## Dmel\CG10559 (CHK domain-containing protein), Drosophila melanogaster [Q9VBS5]

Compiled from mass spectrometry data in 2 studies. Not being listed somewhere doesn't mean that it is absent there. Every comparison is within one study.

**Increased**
* heterozygous dilp1 mutation vs mtDNA mutator alone [whole third instar Drosophila melanogaster larvae]: 2.6× (n=4)

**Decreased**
* POLγ exonuclease-deficient mtDNA mutator vs tamas wild-type control [fat body of third instar Drosophila melanogaster larvae]: 3.2× (n=4)
* P. entomophila infection (16 h) vs uninfected [dissected guts of adult female Drosophila melanogaster]: 1.7× (n=5)